# Drosophila melanogaster l(2)34Fd (Nucleolar protein 10) [Q9V3P2]

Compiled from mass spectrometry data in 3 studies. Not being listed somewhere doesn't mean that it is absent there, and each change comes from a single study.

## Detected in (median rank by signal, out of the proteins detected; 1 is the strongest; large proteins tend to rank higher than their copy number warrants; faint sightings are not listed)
prepupa [#3900 of 6900 (1 study)]

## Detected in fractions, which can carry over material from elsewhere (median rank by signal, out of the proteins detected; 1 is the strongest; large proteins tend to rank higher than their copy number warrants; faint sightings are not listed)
L2-4 cells, final pellet [#940 of 3300 (1 study)]

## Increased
Drosophila S2R+ cells | Fl(2)d knockdown vs lacZ control knockdown | quantified only in Fl(2)d knockdown (n=4)